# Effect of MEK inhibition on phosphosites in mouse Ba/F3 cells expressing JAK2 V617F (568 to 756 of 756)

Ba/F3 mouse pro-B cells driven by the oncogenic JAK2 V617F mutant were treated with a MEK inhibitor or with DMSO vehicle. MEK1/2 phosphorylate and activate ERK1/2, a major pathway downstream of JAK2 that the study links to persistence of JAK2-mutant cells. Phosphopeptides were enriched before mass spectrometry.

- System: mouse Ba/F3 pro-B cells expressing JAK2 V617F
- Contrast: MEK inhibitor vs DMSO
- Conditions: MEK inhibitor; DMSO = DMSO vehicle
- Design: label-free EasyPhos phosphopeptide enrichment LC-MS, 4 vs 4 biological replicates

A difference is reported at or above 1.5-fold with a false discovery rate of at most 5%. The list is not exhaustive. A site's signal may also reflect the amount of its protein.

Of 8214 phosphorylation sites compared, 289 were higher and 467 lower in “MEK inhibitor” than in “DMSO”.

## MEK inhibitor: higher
gene,residue,accession,factor,same_direction_in
Bend3,S500,Q6PAL0,1.6-fold,4/4
Ess2,T422 and/or S424,O70279,1.6-fold,4/4
Wdr44,S405,Q6NVE8,1.6-fold,4/4
Ftsj3,S576,Q9DBE9,1.6-fold,4/4
Srsf2,S191,Q62093,1.6-fold,4/4
Srsf2,S189,Q62093,1.6-fold,4/4
Tcof1,T171,O08784,1.6-fold,4/4
Srrm2,S1209,Q8BTI8,1.6-fold,4/4
Leo1,S631,Q5XJE5,1.6-fold,4/4
Arhgap27,S469,A2AB59,1.6-fold,4/4
Birc6,S493,O88738,1.6-fold,4/4
Irf2bp2,S250,E9Q1P8,1.6-fold,3/3
Pank2,S56,Q7M753,1.6-fold,4/4
Rrad,S301,O88667,1.6-fold,4/4
Ncor1,S1997,Q60974,1.6-fold,4/4
Hnrnpul2,T163,Q00PI9,1.5-fold,4/4
Rffl,S243,Q6ZQM0,1.5-fold,4/4
Rffl,S240,Q6ZQM0,1.5-fold,4/4
Ing4,S150,Q8C0D7,1.5-fold,4/4
Cdk11b,S264,P24788,1.5-fold,4/4
Rbm26,S127,Q6NZN0,1.5-fold,4/4
Srrm1,S624,Q52KI8,1.5-fold,4/4
Akt1s1,S213,Q9D1F4,1.5-fold,4/4
Atn1,S103,O35126,1.5-fold,4/4
Suds3,S234,Q8BR65,1.5-fold,4/4
Wdr43,S658,Q6ZQL4,1.5-fold,4/4
Nup210,S1839,Q9QY81,1.5-fold,4/4
Ifnar2,S403,O35664,1.5-fold,4/4

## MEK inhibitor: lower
gene,site,protein_id,factor,same_direction_in
Nelfe,S51,P19426,2.4-fold,4/4
Cmtr1,S27,Q9DBC3,2.4-fold,4/4
Hemgn,S171,Q9ERZ0,2.4-fold,4/4
Cmtr1,S30,Q9DBC3,2.4-fold,4/4
U2af2,S79,P26369,2.4-fold,4/4
Mier1,S487,Q5UAK0,2.3-fold,4/4
Pikfyve,S23,Q9Z1T6,2.3-fold,4/4
Mdc1,S591,Q5PSV9,2.3-fold,4/4
Crtc3,S62,Q91X84,2.3-fold,4/4
Bms1,S636,Q6PGF5,2.3-fold,4/4
Prrc2c,S102,Q3TLH4,2.3-fold,4/4
Susd6,S286,Q8BGE4,2.3-fold,4/4
Susd6,S283,Q8BGE4,2.3-fold,4/4
Srrm2,S1284,Q8BTI8,2.3-fold,4/4
Mideas,S456,E9Q2I4,2.3-fold,4/4
Sash3,S42,Q8K352,2.2-fold,4/4
Svil,S227,Q8K4L3,2.2-fold,4/4
Sash3,S38,Q8K352,2.2-fold,4/4
Rtf1,S58,A2AQ19,2.2-fold,4/4
Gigyf2,S26,Q6Y7W8,2.2-fold,4/4
Myl12b,T19,Q3THE2,2.2-fold,4/4
Tmem63b,S111,Q3TWI9,2.2-fold,4/4
Rsbn1,S80,Q80T69,2.2-fold,3/3
Rtn4,S838,Q99P72,2.2-fold,2/2
Uhrf1,S91,Q8VDF2,2.2-fold,2/2
Strn4,S223,P58404,2.2-fold,4/4
Dcaf5,S631,Q80T85,2.1-fold,4/4
Ncoa3,S847,O09000,2.1-fold,4/4
Spice1,S769,Q8C804,2.1-fold,3/3
Spice1,S766,Q8C804,2.1-fold,3/3
Chd4,S98,Q6PDQ2,2.1-fold,4/4
Gripap1,S657,Q8VD04,2.1-fold,4/4
Col15a1,S615,O35206,2.1-fold,4/4
Ssr1,S281,Q9CY50,2.1-fold,3/3
Ndrg3,S335,Q9QYF9,2.1-fold,4/4
Rad54l2,S1168 and/or S1171,Q99NG0,2.1-fold,4/4
Rybp,S130,Q8CCI5,2.1-fold,4/4
Usp10,S208,P52479,2.1-fold,4/4
Ncbp1,S7,Q3UYV9,2.1-fold,4/4
Usp6nl,S582 and/or S584,Q80XC3,2.1-fold,4/4
Nup133,S488,Q8R0G9,2.1-fold,4/4
Acaca,S25,Q5SWU9,2.1-fold,3/3
Cdk12,S681,Q14AX6,2.1-fold,4/4
Scaf1,S691,Q5U4C3,2-fold,4/4
Bclaf1,S267,Q8K019,2-fold,4/4
Top2b,S1568,Q64511,2-fold,4/4
Mark2,S566,Q05512,2-fold,4/4
Nono,S211 and/or S214,Q99K48,2-fold,3/3
Arid1a,S1183,A2BH40,2-fold,3/3
Prrc2c,S2646,Q3TLH4,2-fold,4/4
Dbnl,S277,Q62418,2-fold,4/4
Cdk12,S677,Q14AX6,2-fold,4/4
Rybp,S127,Q8CCI5,2-fold,4/4
Lrba,S982,Q9ESE1,2-fold,3/3
Purb,S6,O35295,2-fold,4/4
Trim33,S1134,Q99PP7,2-fold,2/2
Zyx,S336,Q62523,2-fold,4/4
Pxn,S126,Q8VI36,1.9-fold,4/4
Polr1f,S318,Q78WZ7,1.9-fold,4/4
Top2b,S1563,Q64511,1.9-fold,4/4
Camsap1,S1041,A2AHC3,1.9-fold,4/4
Snx2,T101,Q9CWK8,1.9-fold,3/3
Abcc1,S290,O35379,1.9-fold,4/4
Sipa1l1,S1547,Q8C0T5,1.9-fold,4/4
Znf687,T377,Q9D2D7,1.9-fold,4/4
Gtse1,S73,Q8R080,1.9-fold,4/4
Baz1b,S1338,Q9Z277,1.9-fold,4/4
Arhgap1,S51,Q5FWK3,1.9-fold,4/4
Pi4kb,S511,Q8BKC8,1.9-fold,4/4
Pkn1,S536 and/or S540,P70268,1.9-fold,4/4
Med1,S774,Q925J9,1.9-fold,4/4
FAM120A,S931,Q6A0A9,1.9-fold,2/2
Nucks1,S181,Q80XU3,1.9-fold,4/4
Clk1,S137,P22518,1.9-fold,2/2
Arhgef2,S885,Q60875,1.9-fold,4/4
Reps1,S475,O54916,1.9-fold,2/2
Dync1li1,S414,Q8R1Q8,1.9-fold,3/3
Ncor2,S152,Q9WU42,1.8-fold,4/4
Smcr8,S497,Q3UMB5,1.8-fold,3/3
Tgs1,S525,Q923W1,1.8-fold,4/4
Khsrp,S126,Q3U0V1,1.8-fold,4/4
Dcp1a,S372,Q91YD3,1.8-fold,4/4
Ncoa4,S565,Q5U4H9,1.8-fold,4/4
Ptpn12,S608,P35831,1.8-fold,4/4
Cracd,T1033,Q5PR69,1.8-fold,4/4
Homer3,S159,Q99JP6,1.8-fold,4/4
Plekha7,T867,Q3UIL6,1.8-fold,4/4
Acin1,S454,Q9JIX8,1.8-fold,4/4
Dcp1a,S335 and/or S339,Q91YD3,1.8-fold,3/3
Ncor2,S149,Q9WU42,1.8-fold,4/4
Bod1l,S236,E9Q6J5,1.8-fold,4/4
Atrx,S1223,Q61687,1.8-fold,4/4
Map1a,S526 and/or S527,Q9QYR6,1.8-fold,4/4
Rps6ka3,S369,P18654,1.8-fold,4/4
Nfic,S339,P70255,1.8-fold,4/4
Hells,S498,Q60848,1.8-fold,3/3
Sos1,S1082,Q62245,1.8-fold,4/4
Tmem63b,S115,Q3TWI9,1.8-fold,3/3
Slx9,S38,P58468,1.8-fold,4/4
Gata2,S196,O09100,1.8-fold,4/4
Taf6,S532,Q62311,1.8-fold,4/4
Bysl,S169,O54825,1.8-fold,3/3
Clasp2,S319,Q8BRT1,1.8-fold,4/4
Pdha1,S293,P35486,1.8-fold,4/4
Psen2,S25,Q61144,1.8-fold,3/3
Vps13c,S871 and/or S873,Q8BX70,1.8-fold,4/4
Ice1,T1577,E9Q286,1.8-fold,4/4
Pxn,S130,Q8VI36,1.8-fold,3/3
Ptpn7,S143,Q8BUM3,1.8-fold,4/4
Plekha2,S184,Q9ERS5,1.8-fold,4/4
Asap1,S854,Q9QWY8,1.7-fold,4/4
Pag1,S379,Q3U1F9,1.7-fold,4/4
Slc9a1,S701,Q61165,1.7-fold,3/3
Bysl,S166,O54825,1.7-fold,3/3
Bad,S112,Q61337,1.7-fold,3/3
Ccdc6,S233,D3YZP9,1.7-fold,4/4
Mindy1,S103,Q76LS9,1.7-fold,3/3
Ccdc6,S237,D3YZP9,1.7-fold,4/4
Cracd,S1037,Q5PR69,1.7-fold,3/3
Tiprl,S270,Q8BH58,1.7-fold,3/3
Cast,S219,P51125,1.7-fold,4/4
Spn,S394,P15702,1.7-fold,4/4
Pdcd4,S94,Q61823,1.7-fold,4/4
Tut4,S131,B2RX14,1.7-fold,4/4
Aarsd1,S88,Q3THG9,1.7-fold,4/4
Pan3,T350,Q640Q5,1.7-fold,4/4
Wiz,S1029,O88286,1.7-fold,4/4
Incenp,T215,Q9WU62,1.7-fold,4/4
Xrn2,S487,Q9DBR1,1.7-fold,3/3
Q922M7,S193,Q922M7,1.7-fold,4/4
Peak1,S565,Q69Z38,1.7-fold,4/4
Mavs,S152,Q8VCF0,1.7-fold,3/3
Plekha7,S864,Q3UIL6,1.7-fold,4/4
Arfgef2,S218,A2A5R2,1.7-fold,4/4
Rb1,S804,P13405,1.7-fold,4/4
Ccne2,S21,Q9Z238,1.7-fold,3/3
Abl2,S822,Q4JIM5,1.7-fold,4/4
Srsf11,S14,E9Q6E5,1.7-fold,3/3
Srrm2,S1151,Q8BTI8,1.7-fold,4/4
Ddx20,S678,Q9JJY4,1.6-fold,4/4
Rb1,S800,P13405,1.6-fold,4/4
Nelfa,S363,Q8BG30,1.6-fold,4/4
Zdhhc5,S554,Q8VDZ4,1.6-fold,4/4
Ercc6,S428 and/or S429,F8VPZ5,1.6-fold,4/4
Srpk2,S490,O54781,1.6-fold,3/3
Bud13,S238,Q8R149,1.6-fold,4/4
Jpt1,S131,P97825,1.6-fold,4/4
Sytl3,S230,Q99N48,1.6-fold,4/4
Neurl4,S904,Q5NCX5,1.6-fold,4/4
Rb1,S31,P13405,1.6-fold,4/4
Srpk2,S487,O54781,1.6-fold,3/3
Cep350,S1259,E9Q309,1.6-fold,4/4
Cep350,S1256,E9Q309,1.6-fold,4/4
Snrnp70,S226,Q62376,1.5-fold,4/4
Pum2,S181,Q80U58,1.5-fold,4/4
L3mbtl3,T609,Q8BLB7,1.5-fold,4/4
Macf1,S3082,Q9QXZ0,1.5-fold,4/4
Rps6,S240,P62754,1.5-fold,4/4
Rps6,S236,P62754,1.5-fold,4/4
Sap30,S131,O88574,1.5-fold,3/3
Zc3hav1,S538,Q3UPF5,1.5-fold,4/4